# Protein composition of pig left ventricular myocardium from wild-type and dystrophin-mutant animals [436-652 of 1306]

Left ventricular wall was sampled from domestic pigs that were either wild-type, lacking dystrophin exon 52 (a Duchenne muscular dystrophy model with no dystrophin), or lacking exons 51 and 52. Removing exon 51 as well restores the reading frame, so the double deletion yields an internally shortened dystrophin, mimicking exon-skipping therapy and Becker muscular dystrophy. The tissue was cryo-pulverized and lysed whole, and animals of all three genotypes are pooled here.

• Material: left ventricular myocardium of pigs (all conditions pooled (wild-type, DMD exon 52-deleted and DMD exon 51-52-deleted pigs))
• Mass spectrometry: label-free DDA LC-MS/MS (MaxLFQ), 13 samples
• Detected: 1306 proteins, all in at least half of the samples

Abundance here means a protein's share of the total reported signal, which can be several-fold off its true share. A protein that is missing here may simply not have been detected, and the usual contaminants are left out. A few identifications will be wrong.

symbol	accession	description	abundance (ppm)	seen_in
BCAP31	XP_005674061.1	B-cell receptor-associated protein 31 isoform X2	130	12/13
EPHX2	Q6Q2C2	Bifunctional epoxide hydrolase 2	130	13/13
CPT2	NP_001233172.1	carnitine O-palmitoyltransferase 2, mitochondrial precursor	120	13/13
REEP5	XP_003480935.1	receptor expression-enhancing protein 5	120	13/13
TAGLN2	XP_020945244.1	transgelin-2	120	13/13
EEF1G	XP_005660855.3	elongation factor 1-gamma	120	13/13
LYPLA1	XP_020945028.1	acyl-protein thioesterase 1	120	13/13
ACSF2	XP_003131621.3	acyl-CoA synthetase family member 2, mitochondrial isoform X1	120	13/13
ACSS3	XP_003481811.2	acyl-CoA synthetase short-chain family member 3, mitochondrial isoform X1	120	13/13
HNRNPD	XP_020957543.1	heterogeneous nuclear ribonucleoprotein D0 isoform X3	120	13/13
CAPNS1	P04574	Calpain small subunit 1	120	13/13
MYL1	NP_999539.2	myosin light chain 1/3, skeletal muscle isoform	120	13/13
SPR	XP_003125080.1	sepiapterin reductase	120	13/13
HINT1	XP_005661680.1	histidine triad nucleotide-binding protein 1	120	12/13
MT-ND2	O79875	NADH-ubiquinone oxidoreductase chain 2	120	13/13
MT-ND5	Q9TDR1	NADH-ubiquinone oxidoreductase chain 5	120	13/13
CCT3	NP_001231109.1	T-complex protein 1 subunit gamma	120	13/13
CCT2	NP_001163991.1	T-complex protein 1 subunit beta	120	13/13
EEF1D	XP_020946118.1	elongation factor 1-delta isoform X2	120	13/13
TINAGL1	XP_005665217.1	tubulointerstitial nephritis antigen-like isoform X2	120	13/13
NPEPPS	XP_003131575.2	puromycin-sensitive aminopeptidase	120	13/13
TST	XP_005663867.1	thiosulfate sulfurtransferase isoform X2	120	13/13
TXN	P82460	Thioredoxin	120	13/13
CAV3	Q3ZDQ5	Caveolin-3	110	11/13
EPHX1	P79381	Epoxide hydrolase 1	110	13/13
FKBP3	NP_001231086.1	peptidyl-prolyl cis-trans isomerase FKBP3	110	13/13
COL4A1	XP_020921569.1	collagen alpha-1(IV) chain	110	13/13
RPLP2	NP_001231795.1	60S acidic ribosomal protein P2	110	13/13
ANXA11	XP_005671204.1	annexin A11 isoform X2	110	13/13
HAGH	XP_020942490.1	hydroxyacylglutathione hydrolase, mitochondrial isoform X8	110	13/13
CCT5	XP_020932224.1	T-complex protein 1 subunit epsilon isoform X1	110	13/13
COQ3	XP_020945957.1	ubiquinone biosynthesis O-methyltransferase, mitochondrial isoform X1	110	13/13
LMNB1	XP_003123930.2	lamin-B1	110	13/13
DYNLL2	XP_020922930.1	dynein light chain 2, cytoplasmic	110	13/13
CYB5A	P00172	Cytochrome b5	110	13/13
BAG3	XP_020929117.1	BAG family molecular chaperone regulator 3	110	13/13
PHPT1	P59083	14 kDa phosphohistidine phosphatase	110	13/13
AK3	XP_001924714.2	GTP:AMP phosphotransferase AK3, mitochondrial isoform X1	110	13/13
EHD4	XP_020953010.1	EH domain-containing protein 4	110	13/13
OPA1	XP_020925723.1	dynamin-like 120 kDa protein, mitochondrial isoform X2	110	13/13
ALDH9A1	XP_005663205.1	4-trimethylaminobutyraldehyde dehydrogenase isoform X1	110	13/13
SELENBP1	XP_013852605.1	selenium-binding protein 1 isoform X4	110	13/13
AAMDC	XP_005667226.2	mth938 domain-containing protein	110	13/13
EIF4A2	NP_001093665.1	eukaryotic initiation factor 4A-II	100	13/13
SERPINA1	P50447	Alpha-1-antitrypsin	100	13/13
GLOD4	XP_013835617.1	glyoxalase domain-containing protein 4	100	13/13
APOOL	XP_001926000.1	MICOS complex subunit MIC27 isoform X1	100	13/13
TNS1	XP_020930866.1	tensin-1	100	13/13
BLVRB	XP_003355965.1	flavin reductase (NADPH)	100	13/13
ALDH5A1	NP_001231396.1	succinate-semialdehyde dehydrogenase, mitochondrial	100	13/13
NDUFB5	XP_003132594.1	NADH dehydrogenase [ubiquinone] 1 beta subcomplex subunit 5, mitochondrial isoform X1	100	12/13
FSCN1	NP_001139772.1	fascin	100	13/13
CCT6A	XP_005662075.1	T-complex protein 1 subunit zeta	100	13/13
PRKACB	XP_020952020.1	cAMP-dependent protein kinase catalytic subunit beta isoform X1	100	13/13
GNB1	XP_020953154.1	guanine nucleotide-binding protein G(I)/G(S)/G(T) subunit beta-1	100	13/13
LOC100522130	XP_013851302.1	fumarylacetoacetate hydrolase domain-containing protein 2	100	13/13
PZP	XP_020948034.1	pregnancy zone protein	100	13/13
ITIH4	XP_020924177.1	inter-alpha-trypsin inhibitor heavy chain H4 isoform X10	100	13/13
GDI2	Q6Q7J2	Rab GDP dissociation inhibitor beta	99	13/13
RACK1	P63246	Small ribosomal subunit protein RACK1	99	13/13
CAP2	XP_020955873.1	adenylyl cyclase-associated protein 2	98	13/13
GSTZ1	NP_001230567.1	maleylacetoacetate isomerase	98	13/13
FAM162A	NP_001230502.1	protein FAM162A	98	13/13
GPT	XP_020946138.1	alanine aminotransferase 1 isoform X4	97	13/13
HNRNPL	XP_020950008.1	heterogeneous nuclear ribonucleoprotein L	97	13/13
LAMA5	XP_020933877.1	laminin subunit alpha-5 isoform X2	97	13/13
KPNB1	XP_003131576.3	importin subunit beta-1	96	13/13
MYL4	F1RRT2	Myosin light chain 4	96	13/13
SFPQ	XP_020951556.1	splicing factor, proline- and glutamine-rich isoform X1	96	13/13
COL14A1	XP_013851968.1	collagen alpha-1(XIV) chain isoform X3	95	13/13
UBE2N	XP_005664319.2	ubiquitin-conjugating enzyme E2 N	92	13/13
ARF1	XP_020932909.1	ADP-ribosylation factor 1 isoform X3	92	13/13
PRELP	XP_005656706.1	prolargin	92	13/13
BSG	NP_001116558.1	basigin precursor	92	13/13
YWHAQ	XP_020943521.1	14-3-3 protein theta	91	13/13
QDPR	Q8MJ30	Dihydropteridine reductase	90	13/13
SYNPO2	XP_020956357.1	synaptopodin-2 isoform X1	90	13/13
CAPN2	NP_001093658.1	calpain-2 catalytic subunit	90	13/13
PLN	P61013	Phospholamban	89	9/13
TIMM9	XP_020958330.1	mitochondrial import inner membrane translocase subunit Tim9	89	13/13
TIMM13	XP_003354038.1	mitochondrial import inner membrane translocase subunit Tim13	89	13/13
ECI2	NP_001106914.1	enoyl-CoA delta isomerase 2	89	13/13
TOMM70	XP_020926968.1	mitochondrial import receptor subunit TOM70	89	13/13
PLG	P06867	Plasminogen	87	13/13
PPA2	XP_020957372.1	inorganic pyrophosphatase 2, mitochondrial isoform X1	87	13/13
NDUFB6	NP_001038019.1	NADH dehydrogenase [ubiquinone] 1 beta subcomplex subunit 6	87	13/13
RPLP0	Q29214	Large ribosomal subunit protein uL10	86	13/13
ACSF3	XP_020949289.1	acyl-CoA synthetase family member 3, mitochondrial isoform X3	86	13/13
SLC25A6	Q6QRN9	ADP/ATP translocase 3	84	13/13
ADH5	NP_001231762.1	alcohol dehydrogenase class-3	83	13/13
CYB5R3	XP_003126030.2	NADH-cytochrome b5 reductase 3-like	83	13/13
NUTF2	XP_003126970.2	nuclear transport factor 2	83	13/13
HNRNPA3	XP_020930797.1	heterogeneous nuclear ribonucleoprotein A3 isoform X5	83	13/13
SYNPO	XP_020940689.1	synaptopodin	82	13/13
NEXN	XP_005665433.3	nexilin isoform X2	82	13/13
LOC100736962	Q29550	Liver carboxylesterase	81	10/13
CLTB	XP_020940092.1	clathrin light chain B isoform X4	81	13/13
NDUFB1	XP_003482354.2	NADH dehydrogenase [ubiquinone] 1 beta subcomplex subunit 1	81	9/13
CLU	Q29549	Clusterin	80	13/13
CD36	XP_020957938.1	platelet glycoprotein 4 isoform X2	80	12/13
TSFM	XP_020947557.1	elongation factor Ts, mitochondrial	80	13/13
ST13	XP_003481579.1	hsc70-interacting protein	80	13/13
TUBA8	XP_003126645.3	tubulin alpha-8 chain	79	13/13
APOO	XP_005674521.2	MICOS complex subunit MIC26	79	13/13
NSFL1C	XP_005672864.1	NSFL1 cofactor p47 isoform X1	79	13/13
VAPB	A5GFS8	Vesicle-associated membrane protein-associated protein B	79	13/13
PACSIN3	XP_020940888.1	protein kinase C and casein kinase substrate in neurons protein 3	78	13/13
PALMD	Q2MJV9	Palmdelphin	78	13/13
NRAP	XP_020927854.1	nebulin-related-anchoring protein isoform X7	78	13/13
NPM1	XP_013846116.1	nucleophosmin	78	13/13
RPS12	P46405	Small ribosomal subunit protein eS12	78	13/13
IARS2	XP_005656840.2	isoleucine--tRNA ligase, mitochondrial	78	13/13
CCT4	XP_003125148.1	T-complex protein 1 subunit delta	78	13/13
APOH	XP_003131314.1	beta-2-glycoprotein 1 isoform X1	78	13/13
SLC8A1	XP_020943964.1	sodium/calcium exchanger 1 isoform X1	78	13/13
SERPINC1	NP_001123430.1	antithrombin-III precursor	77	13/13
NCL	XP_020930619.1	nucleolin isoform X2	77	13/13
PTGR3	XP_020954789.1	prostaglandin reductase 3 isoform X1	77	13/13
DSTN	P60982	Destrin	76	13/13
SIRT5	NP_001098778.1	NAD-dependent protein deacylase sirtuin-5, mitochondrial	76	13/13
CFB	NP_001095294.1	complement factor B precursor	76	13/13
PGRMC1	Q95250	Membrane-associated progesterone receptor component 1	75	13/13
RAP1A	XP_020945693.1	ras-related protein Rap-1A isoform X1	74	13/13
HNRNPH1	XP_020939991.1	heterogeneous nuclear ribonucleoprotein H isoform X8	74	13/13
AHCY	Q710C4	Adenosylhomocysteinase	74	13/13
CALU	XP_003484071.1	calumenin isoform X1	73	13/13
NACA	XP_020947462.1	nascent polypeptide-associated complex subunit alpha isoform X1	72	13/13
IDH1	XP_013839887.1	isocitrate dehydrogenase	72	13/13
GSTK1	NP_001302503.1	glutathione S-transferase kappa 1	72	12/13
PSME2	Q863Z0	Proteasome activator complex subunit 2	72	13/13
ALDH7A1	XP_013850523.2	alpha-aminoadipic semialdehyde dehydrogenase	72	13/13
ILK	XP_005656654.1	integrin-linked protein kinase isoform X2	72	13/13
RTN4	NP_001362314.1	reticulon-4 isoform 1	71	13/13
PDIA6	NP_001182048.1	protein disulfide-isomerase A6 precursor	71	13/13
YBX1	XP_020952581.1	nuclease-sensitive element-binding protein 1	71	13/13
ACYP2	XP_013848230.2	acylphosphatase-2 isoform X1	71	13/13
RAD23B	XP_001927901.1	UV excision repair protein RAD23 homolog B	71	13/13
TPT1	P61288	Translationally-controlled tumor protein	70	13/13
HSPA4	XP_005661711.1	heat shock 70 kDa protein 4	70	13/13
TIMM44	XP_003123248.1	mitochondrial import inner membrane translocase subunit TIM44	70	13/13
NHLRC2	NP_001230490.1	NHL repeat-containing protein 2	69	13/13
SERHL2	XP_020947093.1	serine hydrolase-like protein 2 isoform X2	69	13/13
CALD1	XP_020934824.1	caldesmon isoform X4	69	13/13
MGST3	XP_013852265.1	microsomal glutathione S-transferase 3 isoform X1	68	13/13
CLIC1	XP_020954121.1	chloride intracellular channel protein 1	68	13/13
DDX17	XP_020947146.1	probable ATP-dependent RNA helicase DDX17, partial	68	13/13
GPX4	P36968	Phospholipid hydroperoxide glutathione peroxidase	68	13/13
CAMK2B	XP_020934300.1	calcium/calmodulin-dependent protein kinase type II subunit beta isoform X6	67	13/13
RPLP1	A1XQU7	Large ribosomal subunit protein P1	67	13/13
TPM4	P67937	Tropomyosin alpha-4 chain	67	13/13
RSU1	XP_020920488.1	ras suppressor protein 1 isoform X3	66	13/13
LOC100739365	XP_013849177.1	protein NipSnap homolog 3A-like isoform X2	66	13/13
MAVS	XP_005672820.1	mitochondrial antiviral-signaling protein isoform X1	66	13/13
MPC1	NP_001231793.1	mitochondrial pyruvate carrier 1	66	12/13
PSMA6	NP_001132944.1	proteasome subunit alpha type-6	65	13/13
FBLN5	XP_001929062.1	fibulin-5 isoform X3	65	13/13
MT-ND4	O79881	NADH-ubiquinone oxidoreductase chain 4	65	13/13
CCT7	NP_001163993.1	T-complex protein 1 subunit eta	65	13/13
GPD1	XP_020946577.1	glycerol-3-phosphate dehydrogenase	65	12/13
ACAD10	XP_020929490.1	acyl-CoA dehydrogenase family member 10 isoform X1	64	13/13
CPNE3	XP_020944811.1	copine-3 isoform X3	64	13/13
NAXD	NP_001230350.1	ATP-dependent (S)-NAD(P)H-hydrate dehydratase isoform 1	63	13/13
TIMM8A	XP_003135287.1	mitochondrial import inner membrane translocase subunit Tim8 A	63	13/13
PPP2CA	P67776	Serine/threonine-protein phosphatase 2A catalytic subunit alpha isoform	63	13/13
PPP1R12B	XP_020920207.1	protein phosphatase 1 regulatory subunit 12B isoform X3	63	13/13
PSMD2	NP_001230406.1	26S proteasome non-ATPase regulatory subunit 2	63	13/13
EIF4H	NP_001230377.1	eukaryotic translation initiation factor 4H isoform 2	63	13/13
GBE1	XP_020926442.1	1,4-alpha-glucan-branching enzyme	63	13/13
DIABLO	NP_001177145.1	diablo IAP-binding mitochondrial protein	62	12/13
HMGCL	XP_005656108.2	hydroxymethylglutaryl-CoA lyase, mitochondrial isoform X3	62	13/13
PLGRKT	NP_001177146.1	plasminogen receptor (KT)	62	13/13
SH3BGR	NP_001231165.1	SH3 domain-binding glutamic acid-rich protein	62	13/13
CKB	Q29594	Creatine kinase B-type	62	13/13
GSTO1	Q9N1F5	Glutathione S-transferase omega-1	61	13/13
ME3	NP_001231187.1	NADP-dependent malic enzyme, mitochondrial	61	13/13
ANXA7	XP_001927837.1	annexin A7 isoform X2	60	13/13
DUSP3	XP_003131408.3	dual specificity protein phosphatase 3	60	13/13
MYL9	P29269	Myosin regulatory light polypeptide 9	60	13/13
SVIL	XP_020920404.1	supervillin isoform X1	60	11/13
IMPA1	O77591	Inositol monophosphatase 1	60	13/13
DNM1L	XP_020947719.1	dynamin-1-like protein isoform X4	60	13/13
FIS1	XP_020941922.1	mitochondrial fission 1 protein	60	13/13
MYPN	XP_020928151.1	myopalladin isoform X1	59	13/13
NT5C1A	XP_020951648.1	cytosolic 5-nucleotidase 1A	59	13/13
ITIH1	Q29052	Inter-alpha-trypsin inhibitor heavy chain H1	59	13/13
LETM1	XP_020956013.1	LETM1 and EF-hand domain-containing protein 1, mitochondrial isoform X2	59	13/13
KIF5B	XP_020920464.1	kinesin-1 heavy chain	59	12/13
SERPINA3-2	NP_998952.1	alpha-1-antichymotrypsin 2 precursor	58	13/13
PGP	XP_003481157.2	glycerol-3-phosphate phosphatase	58	13/13
PSMA1	XP_003123013.1	proteasome subunit alpha type-1	58	13/13
PPIF	XP_001929518.1	peptidyl-prolyl cis-trans isomerase F, mitochondrial isoform X1	58	13/13
PSMA5	NP_001138373.1	proteasome subunit alpha type-5	58	13/13
HNRNPF	XP_020929556.1	heterogeneous nuclear ribonucleoprotein F	58	13/13
MICOS13	A1XQR7	MICOS complex subunit MIC13	57	13/13
RTCB	Q19PY3	RNA-splicing ligase RtcB homolog	57	13/13
PSAP	XP_020927548.1	saposin-B-Val isoform X5	57	13/13
HHATL	XP_020927370.1	protein-cysteine N-palmitoyltransferase HHAT-like protein isoform X3	57	12/13
MT-ATP6	Q35915	ATP synthase F(0) complex subunit a	57	13/13
CAP1	XP_020951657.1	adenylyl cyclase-associated protein 1 isoform X1	57	13/13
GNAI2	XP_020924205.1	guanine nucleotide-binding protein G(i) subunit alpha-2 isoform X1	56	11/13
COL4A2	XP_020921568.1	collagen alpha-2(IV) chain	56	13/13
ELOB	XP_003124794.2	elongin-B	56	12/13
SLC25A20	XP_003483226.1	mitochondrial carnitine/acylcarnitine carrier protein	55	13/13
PPIB	XP_020949539.1	peptidyl-prolyl cis-trans isomerase B	55	13/13
LOC396684	XP_013833856.2	serpin A3-5	55	13/13
ITGB1	Q9GLP0	Integrin beta-1	55	13/13
GCDH	XP_020939374.1	glutaryl-CoA dehydrogenase, mitochondrial isoform X2	55	13/13
RMDN1	XP_005663049.1	regulator of microtubule dynamics protein 1 isoform X2	55	13/13
CDC42	Q007T2	Cell division control protein 42 homolog	55	13/13
COQ7	XP_020942201.1	5-demethoxyubiquinone hydroxylase, mitochondrial isoform X2	55	13/13
PPM1E	XP_020922949.1	protein phosphatase 1E	55	13/13
PSME1	Q64L94	Proteasome activator complex subunit 1	54	13/13
CDC37	NP_001116568.1	hsp90 co-chaperone Cdc37	54	13/13
AP2B1	XP_020921804.1	AP-2 complex subunit beta isoform X2	53	13/13
ETHE1	XP_005655974.2	persulfide dioxygenase ETHE1, mitochondrial	53	13/13
ANXA1	P19619	Annexin A1	53	13/13
BCKDHA	XP_020948874.1	2-oxoisovalerate dehydrogenase subunit alpha, mitochondrial isoform X2	53	13/13